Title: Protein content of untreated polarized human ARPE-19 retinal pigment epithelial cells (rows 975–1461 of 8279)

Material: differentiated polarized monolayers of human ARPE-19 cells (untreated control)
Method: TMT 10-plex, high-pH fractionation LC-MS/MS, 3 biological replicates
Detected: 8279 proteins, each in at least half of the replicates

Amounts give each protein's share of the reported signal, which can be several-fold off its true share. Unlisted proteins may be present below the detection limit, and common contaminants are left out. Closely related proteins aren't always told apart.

gene,description,amount (%)
STAU1,Double-stranded RNA-binding protein Staufen homolog 1,0.023
MYO1D,Unconventional myosin-Id,0.023
FKBP15,FK506-binding protein 15,0.023
GBA1,Lysosomal acid glucosylceramidase,0.023
EPHB2,Ephrin type-B receptor 2,0.023
P3H1,Prolyl 3-hydroxylase 1,0.023
ATP2B1,Plasma membrane calcium-transporting ATPase 1,0.023
GTPBP4,GTP-binding protein 4,0.023
GBP1,Guanylate-binding protein 1,0.023
RCN2,Reticulocalbin-2,0.023
VDAC3,Non-selective voltage-gated ion channel VDAC3,0.023
GARS1,Glycine--tRNA ligase,0.023
LACTB,"Serine beta-lactamase-like protein LACTB, mitochondrial",0.023
SMS,Spermine synthase,0.023
PBXIP1,Pre-B-cell leukemia transcription factor-interacting protein 1,0.023
HOOK3,Protein Hook homolog 3,0.023
PITPNB,Phosphatidylinositol transfer protein beta isoform,0.023
SPATS2L,SPATS2-like protein,0.023
U2SURP,U2 snRNP-associated SURP motif-containing protein,0.023
SEC24D,Protein transport protein Sec24D,0.023
ARHGAP18,Rho GTPase-activating protein 18,0.023
POLR2B,DNA-directed RNA polymerase II subunit RPB2,0.022
AK3,"GTP:AMP phosphotransferase AK3, mitochondrial",0.022
OS9,Protein OS-9,0.022
RBM28,RNA-binding protein 28,0.022
CBX1,Chromobox protein homolog 1,0.022
PAK2,Serine/threonine-protein kinase PAK 2,0.022
EXOC2,Exocyst complex component 2,0.022
PRDX4,Peroxiredoxin-4,0.022
THUMPD1,THUMP domain-containing protein 1,0.022
RNF20,E3 ubiquitin-protein ligase BRE1A,0.022
RAB3GAP2,Rab3 GTPase-activating protein non-catalytic subunit,0.022
PHF3,PHD finger protein 3,0.022
FTL,Ferritin light chain,0.022
PPP1R18,Phostensin,0.022
ENAH,Protein enabled homolog,0.022
EWSR1,RNA-binding protein EWS,0.022
ALDH2,"Aldehyde dehydrogenase, mitochondrial",0.022
STT3B,Dolichyl-diphosphooligosaccharide--protein glycosyltransferase subunit STT3B,0.022
SUCLG2,"Succinate--CoA ligase [GDP-forming] subunit beta, mitochondrial",0.022
QKI,KH domain-containing RNA-binding protein QKI,0.022
MAP4K4,Mitogen-activated protein kinase kinase kinase kinase 4,0.022
GNAS,Guanine nucleotide-binding protein G(s) subunit alpha isoforms XLas,0.022
MTHFD1L,"Monofunctional C1-tetrahydrofolate synthase, mitochondrial",0.022
TNPO1,Transportin-1,0.022
DDX24,ATP-dependent RNA helicase DDX24,0.022
MELTF,Melanotransferrin,0.022
MCM4,DNA replication licensing factor MCM4,0.022
SUPT6H,Transcription elongation factor SPT6,0.022
RAP1B,Ras-related protein Rap-1b,0.022
OSBP,Oxysterol-binding protein 1,0.022
SLC25A13,"Electrogenic aspartate/glutamate antiporter SLC25A13, mitochondrial",0.022
PSPC1,Paraspeckle component 1,0.022
RPL21,Large ribosomal subunit protein eL21,0.022
H0YHG0,DnaJ homolog subfamily C member 14,0.022
PABPN1,Polyadenylate-binding protein 2,0.022
AP1G1,AP-1 complex subunit gamma-1,0.022
PRKAR1A,cAMP-dependent protein kinase type I-alpha regulatory subunit,0.022
PDCD4,Programmed cell death protein 4,0.022
RAD23B,UV excision repair protein RAD23 homolog B,0.022
ERP44,Endoplasmic reticulum resident protein 44,0.022
COPS2,COP9 signalosome complex subunit 2,0.022
PICALM,Phosphatidylinositol-binding clathrin assembly protein,0.022
KANK2,KN motif and ankyrin repeat domain-containing protein 2,0.022
ANKFY1,Rabankyrin-5,0.022
PTMA,Thymosin alpha-1,0.022
HMGB2,High mobility group protein B2,0.022
FKBP9,Peptidyl-prolyl cis-trans isomerase FKBP9,0.022
MPDZ,Multiple PDZ domain protein,0.022
PRPF4,U4/U6 small nuclear ribonucleoprotein Prp4,0.022
RAB32,Ras-related protein Rab-32,0.022
ATP6V1C1,V-type proton ATPase subunit C 1,0.022
ERAP2,Endoplasmic reticulum aminopeptidase 2,0.022
TBC1D9B,TBC1 domain family member 9B,0.022
ADAM10,Disintegrin and metalloproteinase domain-containing protein 10,0.022
LOXL2,Lysyl oxidase homolog 2,0.022
EXOC1,Exocyst complex component 1,0.022
ROCK2,Rho-associated protein kinase 2,0.022
POFUT2,GDP-fucose protein O-fucosyltransferase 2,0.022
NDRG1,Protein NDRG1,0.022
MYO1E,Unconventional myosin-Ie,0.021
NCLN,BOS complex subunit NCLN,0.021
SCFD1,Sec1 family domain-containing protein 1,0.021
NCBP1,Nuclear cap-binding protein subunit 1,0.021
SOD1,Superoxide dismutase [Cu-Zn],0.021
EIF3M,Eukaryotic translation initiation factor 3 subunit M,0.021
DLD,"Dihydrolipoyl dehydrogenase, mitochondrial",0.021
ITSN1,Intersectin-1,0.021
DAG1,Dystroglycan 1,0.021
C1QBP,"Complement component 1 Q subcomponent-binding protein, mitochondrial",0.021
TBL2,Transducin beta-like protein 2,0.021
ATXN2,Ataxin-2,0.021
COL4A2,Collagen alpha-2(IV) chain,0.021
TBC1D2,TBC1 domain family member 2A,0.021
GSTO1,Glutathione S-transferase omega-1,0.021
LAMA4,Laminin subunit alpha-4,0.021
MRE11,Double-strand break repair protein MRE11,0.021
DDX18,ATP-dependent RNA helicase DDX18,0.021
FKBP3,Peptidyl-prolyl cis-trans isomerase FKBP3,0.021
LPCAT2,Lysophosphatidylcholine acyltransferase 2,0.021
DECR1,"2,4-dienoyl-CoA reductase [(3E)-enoyl-CoA-producing], mitochondrial",0.021
PRXL2A,Peroxiredoxin-like 2A,0.021
AP1M1,AP-1 complex subunit mu-1,0.021
OSBPL3,Oxysterol-binding protein-related protein 3,0.021
MAT2A,S-adenosylmethionine synthase isoform type-2,0.021
GNA13,Guanine nucleotide-binding protein subunit alpha-13,0.021
DHX30,ATP-dependent RNA helicase DHX30,0.021
ME2,"NAD-dependent malic enzyme, mitochondrial",0.021
SEC16A,Protein transport protein Sec16A,0.021
CSRP2,Cysteine and glycine-rich protein 2,0.021
SRSF9,Serine/arginine-rich splicing factor 9,0.021
RTRAF,"RNA transcription, translation and transport factor protein",0.021
NAPA,Alpha-soluble NSF attachment protein,0.021
GRN,Progranulin,0.021
COPS4,COP9 signalosome complex subunit 4,0.021
RAN,GTP-binding nuclear protein Ran,0.021
TRRAP,Transformation/transcription domain-associated protein,0.021
SUGP2,SURP and G-patch domain-containing protein 2,0.021
SARS,"Serine--tRNA ligase, cytoplasmic",0.021
PITRM1,"Presequence protease, mitochondrial",0.021
PEA15,Astrocytic phosphoprotein PEA-15,0.021
SEC62,Translocation protein SEC62,0.021
CTSZ,Cathepsin Z,0.021
TRAP1,"Heat shock protein 75 kDa, mitochondrial",0.021
RNPEP,Aminopeptidase B,0.021
ABCF1,ATP-binding cassette sub-family F member 1,0.021
HGS,Hepatocyte growth factor-regulated tyrosine kinase substrate,0.021
KIAA1671,Uncharacterized protein KIAA1671,0.021
MICAL3,[F-actin]-monooxygenase MICAL3,0.021
CAPNS1,Calpain small subunit 1,0.021
RRP12,RRP12-like protein,0.021
CLGN,Calmegin,0.021
ATP6V1B2,"V-type proton ATPase subunit B, brain isoform",0.021
PRKAR2A,cAMP-dependent protein kinase type II-alpha regulatory subunit,0.02
CUL3,Cullin-3,0.02
EXOC7,Exocyst complex component 7,0.02
NPTN,Neuroplastin,0.02
LDLR,Low-density lipoprotein receptor,0.02
DIS3,Exosome complex exonuclease RRP44,0.02
CPSF1,Cleavage and polyadenylation specificity factor subunit 1,0.02
MECP2,Methyl-CpG-binding protein 2,0.02
TRA2B,Transformer-2 protein homolog beta,0.02
MCM2,DNA replication licensing factor MCM2,0.02
EPS15,Epidermal growth factor receptor substrate 15,0.02
SEC63,Translocation protein SEC63 homolog,0.02
OGA,Protein O-GlcNAcase,0.02
SPCS2,Signal peptidase complex subunit 2,0.02
EXOC8,Exocyst complex component 8,0.02
MOGS,Mannosyl-oligosaccharide glucosidase,0.02
SEC22B,Vesicle-trafficking protein SEC22b,0.02
ITGA5,Integrin alpha-5,0.02
XPO7,Exportin-7,0.02
HDGFL2,Hepatoma-derived growth factor-related protein 2,0.02
PIK3C2A,Phosphatidylinositol 4-phosphate 3-kinase C2 domain-containing subunit alpha,0.02
WASHC5,WASH complex subunit 5,0.02
CA9,Carbonic anhydrase 9,0.02
NSFL1C,NSFL1 cofactor p47,0.02
ABCF2,ATP-binding cassette sub-family F member 2,0.02
CRIM1,Cysteine-rich motor neuron 1 protein,0.02
HECTD1,E3 ubiquitin-protein ligase HECTD1,0.02
PRPS1,Ribose-phosphate pyrophosphokinase 1,0.02
EIF4A2,Eukaryotic initiation factor 4A-II,0.02
NFASC,Neurofascin,0.02
CD81,CD81 antigen,0.02
APLP2,Amyloid beta precursor like protein 2,0.02
PRPF3,U4/U6 small nuclear ribonucleoprotein Prp3,0.02
SUCLA2,"Succinate--CoA ligase [ADP-forming] subunit beta, mitochondrial",0.02
CD59,CD59 glycoprotein,0.02
ZC3HAV1,Zinc finger CCCH-type antiviral protein 1,0.02
NUP107,Nuclear pore complex protein Nup107,0.02
CRTAP,Cartilage-associated protein,0.02
TACC1,Transforming acidic coiled-coil-containing protein 1,0.02
CDK11B,Cyclin-dependent kinase 11B,0.02
U2AF2,Splicing factor U2AF 65 kDa subunit,0.02
THOP1,Thimet oligopeptidase,0.02
MRC2,C-type mannose receptor 2,0.02
EHBP1,EH domain-binding protein 1,0.02
PPP1R9B,Neurabin-2,0.02
CTAGE5,cTAGE family member 5,0.02
RIF1,Telomere-associated protein RIF1,0.02
ASAH1,Acid ceramidase,0.02
ABR,Active breakpoint cluster region-related protein,0.02
LRRN1,Leucine-rich repeat neuronal protein 1,0.02
VPS4B,Vacuolar protein sorting-associated protein 4B,0.02
DNAJB11,DnaJ homolog subfamily B member 11,0.02
ALDH3A2,Aldehyde dehydrogenase family 3 member A2,0.02
MAGOHB,Protein mago nashi homolog 2,0.02
COL8A1,Collagen alpha-1(VIII) chain,0.02
PLAA,Phospholipase A-2-activating protein,0.02
PTGES3,Prostaglandin E synthase 3,0.02
SSR1,Translocon-associated protein subunit alpha,0.02
GLOD4,Glyoxalase domain-containing protein 4,0.02
CUL5,Cullin-5,0.02
NDUFV1,"NADH dehydrogenase [ubiquinone] flavoprotein 1, mitochondrial",0.02
EMC1,ER membrane protein complex subunit 1,0.02
FMNL2,Formin-like protein 2,0.02
RAB6A,Ras-related protein Rab-6A,0.02
ATP2C1,Calcium-transporting ATPase type 2C member 1,0.02
ERAP1,Endoplasmic reticulum aminopeptidase 1,0.02
NOP2,Probable 28S rRNA (cytosine(4447)-C(5))-methyltransferase,0.02
PUM3,Pumilio homolog 3,0.02
MICALL1,MICAL-like protein 1,0.02
SEPTIN8,Septin-8,0.02
TASOR,Protein TASOR,0.02
TMX3,Protein disulfide-isomerase TMX3,0.02
KIF13A,Kinesin-like protein KIF13A,0.02
SLC16A1,Monocarboxylate transporter 1,0.02
STAG1,Cohesin subunit SA-1,0.019
MCM7,DNA replication licensing factor MCM7,0.019
ANO6,Anoctamin-6,0.019
PDAP1,28 kDa heat- and acid-stable phosphoprotein,0.019
EDC4,Enhancer of mRNA-decapping protein 4,0.019
DPP7,Dipeptidyl peptidase 2,0.019
WDR44,WD repeat-containing protein 44,0.019
DNM1L,Dynamin-1-like protein,0.019
HADH,"Hydroxyacyl-coenzyme A dehydrogenase, mitochondrial",0.019
TNS3,Tensin-3,0.019
ABCE1,ATP-binding cassette sub-family E member 1,0.019
RALA,Ras-related protein Ral-A,0.019
LMCD1,LIM and cysteine-rich domains protein 1,0.019
TFAM,"Transcription factor A, mitochondrial",0.019
AGL,Glycogen debranching enzyme,0.019
CBX3,Chromobox protein homolog 3,0.019
THOC2,THO complex subunit 2,0.019
ITPRID2,Protein ITPRID2,0.019
PSME3,Proteasome activator complex subunit 3,0.019
PIEZO1,Piezo-type mechanosensitive ion channel component 1,0.019
EFEMP1,EGF-containing fibulin-like extracellular matrix protein 1,0.019
PPFIBP1,Liprin-beta-1,0.019
TRIP12,E3 ubiquitin-protein ligase TRIP12,0.019
RPS7,Small ribosomal subunit protein eS7,0.019
SRRM1,Serine/arginine repetitive matrix protein 1,0.019
ERCC6,DNA excision repair protein ERCC-6,0.019
STAT1,Signal transducer and activator of transcription 1-alpha/beta,0.019
PKP2,Plakophilin-2,0.019
ARHGEF12,Rho guanine nucleotide exchange factor 12,0.019
CEBPZ,CCAAT/enhancer-binding protein zeta,0.019
RPL34,Large ribosomal subunit protein eL34,0.019
FEN1,Flap endonuclease 1,0.019
DNAJA1,DnaJ homolog subfamily A member 1,0.019
ERGIC1,Endoplasmic reticulum-Golgi intermediate compartment protein 1,0.019
PGM2,Phosphopentomutase,0.019
SNW1,SNW domain-containing protein 1,0.019
ATP6V1E1,V-type proton ATPase subunit E 1,0.019
ATP5PO,"ATP synthase peripheral stalk subunit OSCP, mitochondrial",0.019
COL5A1,Collagen alpha-1(V) chain,0.019
XPNPEP1,Xaa-Pro aminopeptidase 1,0.019
ERH,Enhancer of rudimentary homolog,0.019
PPP5C,Serine/threonine-protein phosphatase 5,0.019
LRRC47,Leucine-rich repeat-containing protein 47,0.019
ABCD3,ATP-binding cassette sub-family D member 3,0.019
SYMPK,Symplekin,0.019
G3BP2,Ras GTPase-activating protein-binding protein 2,0.019
PRPF31,U4/U6 small nuclear ribonucleoprotein Prp31,0.019
LAMP2,Lysosome-associated membrane glycoprotein 2,0.019
RBBP4,Histone-binding protein RBBP4,0.019
BUB3,Mitotic checkpoint protein BUB3,0.019
AIMP1,Aminoacyl tRNA synthase complex-interacting multifunctional protein 1,0.019
NMT1,Glycylpeptide N-tetradecanoyltransferase 1,0.019
RETSAT,"All-trans-retinol 13,14-reductase",0.019
LAMA5,Laminin subunit alpha-5,0.019
TM9SF3,Transmembrane 9 superfamily member 3,0.019
TMPO,"Lamina-associated polypeptide 2, isoform alpha",0.019
RAB3GAP1,Rab3 GTPase-activating protein catalytic subunit,0.019
ATP5PB,"ATP synthase peripheral stalk subunit b, mitochondrial",0.019
UAP1,UDP-N-acetylhexosamine pyrophosphorylase,0.019
SH3BGRL,Adapter SH3BGRL,0.019
SACM1L,Phosphatidylinositol-3-phosphatase SAC1,0.019
FTSJ3,pre-rRNA 2'-O-ribose RNA methyltransferase FTSJ3,0.019
SCAF11,Protein SCAF11,0.019
ACSL1,Long-chain-fatty-acid--CoA ligase 1,0.019
EML4,Echinoderm microtubule-associated protein-like 4,0.019
CLTA,Clathrin light chain A,0.019
SUB1,Activated RNA polymerase II transcriptional coactivator p15,0.019
BRD4,Bromodomain-containing protein 4,0.019
PRMT5,Protein arginine N-methyltransferase 5,0.019
PPP2CB,Serine/threonine-protein phosphatase 2A catalytic subunit beta isoform,0.019
REEP5,Receptor expression-enhancing protein 5,0.018
HMGA1,High mobility group protein HMG-I/HMG-Y,0.018
PSMD4,26S proteasome non-ATPase regulatory subunit 4,0.018
NDUFV3,"NADH dehydrogenase [ubiquinone] flavoprotein 3, mitochondrial",0.018
P3H3,Prolyl 3-hydroxylase 3,0.018
HNRNPA0,Heterogeneous nuclear ribonucleoprotein A0,0.018
RPL26,Large ribosomal subunit protein uL24,0.018
NOTCH2,Neurogenic locus notch homolog protein 2,0.018
TPP1,Tripeptidyl-peptidase 1,0.018
BTF3,Transcription factor BTF3,0.018
FHL1,Four and a half LIM domains protein 1,0.018
EFL1,Elongation factor-like GTPase 1,0.018
PTGIS,Prostacyclin synthase,0.018
RPL27,Large ribosomal subunit protein eL27,0.018
PPA2,"Inorganic pyrophosphatase 2, mitochondrial",0.018
WASHC2A,WASH complex subunit 2A,0.018
PXN,Paxillin,0.018
GSTM1,Glutathione S-transferase Mu 1,0.018
PLXNA1,Plexin-A1,0.018
SH3GLB1,Endophilin-B1,0.018
ESD,S-formylglutathione hydrolase,0.018
ADAM9,Disintegrin and metalloproteinase domain-containing protein 9,0.018
HDAC1,Histone deacetylase 1,0.018
ACADM,"Acyl-Coenzyme A dehydrogenase, C-4 to C-12 straight chain, isoform CRA_a",0.018
RANBP1,Ran-specific GTPase-activating protein,0.018
SAMHD1,Deoxynucleoside triphosphate triphosphohydrolase SAMHD1,0.018
ALDH6A1,"Methylmalonate-semialdehyde/malonate-semialdehyde dehydrogenase [acylating], mitochondrial",0.018
ADNP,Activity-dependent neuroprotector homeobox protein,0.018
MBOAT7,Membrane-bound acylglycerophosphatidylinositol O-acyltransferase MBOAT7,0.018
EIF4H,Eukaryotic translation initiation factor 4H,0.018
IK,Protein Red,0.018
LARP7,La-related protein 7,0.018
GNG12,Guanine nucleotide-binding protein G(I)/G(S)/G(O) subunit gamma-12,0.018
G3BP1,Ras GTPase-activating protein-binding protein 1,0.018
RAB8A,Ras-related protein Rab-8A,0.018
IPO9,Importin-9,0.018
UQCRC1,"Cytochrome b-c1 complex subunit 1, mitochondrial",0.018
NDUFS2,"NADH dehydrogenase [ubiquinone] iron-sulfur protein 2, mitochondrial",0.018
PSMB5,Proteasome subunit beta type-5,0.018
PFKM,"ATP-dependent 6-phosphofructokinase, muscle type",0.018
PLXDC2,Plexin domain-containing protein 2,0.018
LRRC8A,Volume-regulated anion channel subunit LRRC8A,0.018
COL18A1,Collagen alpha-1(XVIII) chain,0.018
DGKA,Diacylglycerol kinase alpha,0.018
WNK1,Serine/threonine-protein kinase WNK1,0.018
RPS15,40S ribosomal protein S15,0.018
APPL2,DCC-interacting protein 13-beta,0.018
GUSB,Beta-glucuronidase,0.018
MICAL2,[F-actin]-monooxygenase MICAL2,0.018
PRRC2A,Protein PRRC2A,0.018
NIPSNAP1,Protein NipSnap homolog 1,0.018
SEC13,Protein SEC13 homolog,0.018
TEX10,Testis-expressed protein 10,0.018
PNPLA6,Patatin-like phospholipase domain-containing protein 6,0.018
SIPA1L1,Signal-induced proliferation-associated 1-like protein 1,0.018
NCOR2,Nuclear receptor corepressor 2,0.018
ASAP1,"Arf-GAP with SH3 domain, ANK repeat and PH domain-containing protein 1",0.018
CDC73,Parafibromin,0.018
LNPK,Endoplasmic reticulum junction formation protein lunapark,0.018
DCBLD2,"Discoidin, CUB and LCCL domain-containing protein 2",0.018
ZMPSTE24,CAAX prenyl protease 1 homolog,0.018
CFL2,Cofilin-2,0.018
GNL3,Guanine nucleotide-binding protein-like 3,0.018
UQCRC2,"Cytochrome b-c1 complex subunit 2, mitochondrial",0.018
PTPN11,Tyrosine-protein phosphatase non-receptor type 11,0.018
SNX5,Sorting nexin-5,0.018
DYNC1LI1,Cytoplasmic dynein 1 light intermediate chain 1,0.018
RPL19,Large ribosomal subunit protein eL19,0.018
MYDGF,Myeloid-derived growth factor,0.018
MATN2,Matrilin-2,0.018
H6PD,GDH/6PGL endoplasmic bifunctional protein,0.018
ATP6V1H,V-type proton ATPase subunit H,0.018
APEH,Acylamino-acid-releasing enzyme,0.018
MANBA,Beta-mannosidase,0.018
EIF3F,Eukaryotic translation initiation factor 3 subunit F,0.018
UBXN4,UBX domain-containing protein 4,0.018
CAMK2D,Calcium/calmodulin-dependent protein kinase type II subunit delta,0.018
HTT,Huntingtin,0.018
SOD2,"Superoxide dismutase [Mn], mitochondrial",0.018
RRAS,Ras-related protein R-Ras,0.018
DDX19A,ATP-dependent RNA helicase DDX19A,0.018
GORASP2,Golgi reassembly-stacking protein 2,0.018
CLTB,Clathrin light chain B,0.018
CDK5RAP3,CDK5 regulatory subunit-associated protein 3,0.018
RBM4,RNA-binding protein 4,0.018
ZRANB2,Zinc finger Ran-binding domain-containing protein 2,0.018
PALS2,Protein PALS2,0.018
GFM1,"Elongation factor G, mitochondrial",0.018
SRPRB,Signal recognition particle receptor subunit beta,0.018
CSNK2A2,Casein kinase II subunit alpha',0.018
ARPC4,Actin-related protein 2/3 complex subunit 4,0.018
ITSN2,Intersectin-2,0.018
GOLGA5,Golgin subfamily A member 5,0.018
NOC3L,Nucleolar complex protein 3 homolog,0.018
ELMO2,Engulfment and cell motility protein 2,0.018
NDUFA10,"NADH dehydrogenase [ubiquinone] 1 alpha subcomplex subunit 10, mitochondrial",0.018
VPS26A,Vacuolar protein sorting-associated protein 26A,0.018
ATXN2L,Ataxin-2-like protein,0.018
ARL6IP5,PRA1 family protein 3,0.018
ACSL3,Fatty acid CoA ligase Acsl3,0.018
RPL27A,Large ribosomal subunit protein uL15,0.018
DDX54,ATP-dependent RNA helicase DDX54,0.018
ARPC1A,Actin-related protein 2/3 complex subunit 1A,0.018
SMARCC1,SWI/SNF complex subunit SMARCC1,0.017
SAFB2,Scaffold attachment factor B2,0.017
BANF1,Barrier-to-autointegration factor,0.017
ANXA7,Annexin A7,0.017
ARID1A,AT-rich interactive domain-containing protein 1A,0.017
SDHB,"Succinate dehydrogenase [ubiquinone] iron-sulfur subunit, mitochondrial",0.017
STAT3,Signal transducer and activator of transcription 3,0.017
SNRPA,U1 small nuclear ribonucleoprotein A,0.017
ELAVL1,ELAV-like protein 1,0.017
NOLC1,Nucleolar and coiled-body phosphoprotein 1,0.017
DNMT1,DNA (cytosine-5)-methyltransferase 1,0.017
SMARCA4,SWI/SNF-related matrix-associated actin-dependent regulator of chromatin subfamily A member 4,0.017
PGM3,Phosphoacetylglucosamine mutase,0.017
PDXDC1,Pyridoxal-dependent decarboxylase domain-containing protein 1,0.017
LUC7L3,"Cisplatin resistance-associated overexpressed protein, isoform CRA_b",0.017
TSN,Translin,0.017
HNRPLL,Heterogeneous nuclear ribonucleoprotein L-like,0.017
HNRNPAB,Heterogeneous nuclear ribonucleoprotein A/B,0.017
DDAH1,"N(G),N(G)-dimethylarginine dimethylaminohydrolase 1",0.017
SIN3A,Paired amphipathic helix protein Sin3a,0.017
AP2S1,AP-2 complex subunit sigma,0.017
SLC16A3,Monocarboxylate transporter 4,0.017
ERBIN,Erbin,0.017
DLST,"Dihydrolipoyllysine-residue succinyltransferase component of 2-oxoglutarate dehydrogenase complex, mitochondrial",0.017
SUGT1,Protein SGT1 homolog,0.017
MPP2,MAGUK p55 subfamily member 2,0.017
FSTL1,Follistatin-related protein 1,0.017
C16orf62,UPF0505 protein C16orf62,0.017
SSBP1,"Single-stranded DNA-binding protein, mitochondrial",0.017
RBM12,RNA-binding protein 12,0.017
RCC1,Regulator of chromosome condensation,0.017
RPS25,Small ribosomal subunit protein eS25,0.017
CSNK2A1,CSNK2A1 protein,0.017
ARHGAP17,Rho GTPase-activating protein 17,0.017
SNX1,Sorting nexin-1,0.017
PLBD2,Putative phospholipase B-like 2,0.017
ELP1,Elongator complex protein 1,0.017
RAD21,Double-strand-break repair protein rad21 homolog,0.017
NUP188,Nucleoporin NUP188,0.017
GIGYF2,GRB10-interacting GYF protein 2,0.017
TECR,Very-long-chain enoyl-CoA reductase,0.017
RBBP6,E3 ubiquitin-protein ligase RBBP6,0.017
STRN,Striatin,0.017
PARD3B,Partitioning defective 3 homolog B,0.017
SLC38A10,Solute carrier family 38 member 10,0.017
COX4I1,"Cytochrome c oxidase subunit 4 isoform 1, mitochondrial",0.017
GTF2F1,General transcription factor IIF subunit 1,0.017
OTUB1,Ubiquitin thioesterase OTUB1,0.017
LOX,Protein-lysine 6-oxidase,0.017
RPL35A,Large ribosomal subunit protein eL33,0.017
FAP,Prolyl endopeptidase FAP,0.017
NCSTN,Nicastrin,0.017
CPNE1,Copine-1,0.017
YES1,Tyrosine-protein kinase Yes,0.017
CIRBP,Cold-inducible RNA-binding protein,0.017
TBC1D2B,TBC1 domain family member 2B,0.017
EMD,Emerin,0.017
MYL9,Myosin regulatory light polypeptide 9,0.017
RPS27L,40S ribosomal protein S27,0.017
OCIAD2,OCIA domain-containing protein 2,0.017
PEAK1,Inactive tyrosine-protein kinase PEAK1,0.017
PUM1,Pumilio homolog 1,0.017
ARL8B,ADP-ribosylation factor-like protein 8B,0.017
PSMA3,Proteasome subunit alpha type-3,0.017
PSMD5,26S proteasome non-ATPase regulatory subunit 5,0.017
STXBP1,Syntaxin-binding protein 1,0.017
ATP6V0A1,V-type proton ATPase 116 kDa subunit a 1,0.017
NLN,"Neurolysin, mitochondrial",0.017
RBM26,RNA-binding protein 26,0.017
WARS1,"Tryptophan--tRNA ligase, cytoplasmic",0.017
PI4K2A,Phosphatidylinositol 4-kinase type 2-alpha,0.017
TXLNA,Alpha-taxilin,0.017
PRKACA,cAMP-dependent protein kinase catalytic subunit alpha,0.017
CHD2,Chromodomain-helicase-DNA-binding protein 2,0.017
PSMB7,Proteasome subunit beta type-7,0.017
ZC3H18,Zinc finger CCCH domain-containing protein 18,0.017
EPHX1,Epoxide hydrolase 1,0.017
GOPC,Golgi-associated PDZ and coiled-coil motif-containing protein,0.017
AHSA1,Activator of 90 kDa heat shock protein ATPase homolog 1,0.017
SH3GL1,Endophilin-A2,0.017
UTP14A,U3 small nucleolar RNA-associated protein 14 homolog A,0.017
PTPRK,Receptor-type tyrosine-protein phosphatase kappa,0.017
ACOX1,Peroxisomal acyl-coenzyme A oxidase 1,0.017
NDUFS3,"NADH dehydrogenase [ubiquinone] iron-sulfur protein 3, mitochondrial",0.017
TJP2,Tight junction protein 2,0.017
CUX1,Homeobox protein cut-like 1,0.017
PACS1,Phosphofurin acidic cluster sorting protein 1,0.017
RBM10,RNA-binding protein 10,0.017
MYEF2,Myelin expression factor 2,0.017
RPS21,Small ribosomal subunit protein eS21,0.017
POR,NADPH--cytochrome P450 reductase,0.017
RAPH1,"Ras association (RalGDS/AF-6) and pleckstrin homology domains 1, isoform CRA_b",0.017
INPPL1,"Phosphatidylinositol 3,4,5-trisphosphate 5-phosphatase 2",0.017
AGO2,Protein argonaute-2,0.017
PCMT1,Protein-L-isoaspartate O-methyltransferase,0.017
GNAQ,Guanine nucleotide-binding protein G(q) subunit alpha,0.016
RPL37A,Large ribosomal subunit protein eL43,0.016
OXSR1,Serine/threonine-protein kinase OSR1,0.016
EDIL3,EGF-like repeat and discoidin I-like domain-containing protein 3,0.016
IGF1R,Insulin-like growth factor 1 receptor,0.016
NOC2L,Nucleolar complex protein 2 homolog,0.016
AQR,RNA helicase aquarius,0.016
LRATD2,Protein LRATD2,0.016
HZGJ,Dynein axonemal assembly factor 10,0.016
GEMIN5,Gem-associated protein 5,0.016
ARPC5,Actin-related protein 2/3 complex subunit 5,0.016
STXBP2,Syntaxin-binding protein 2,0.016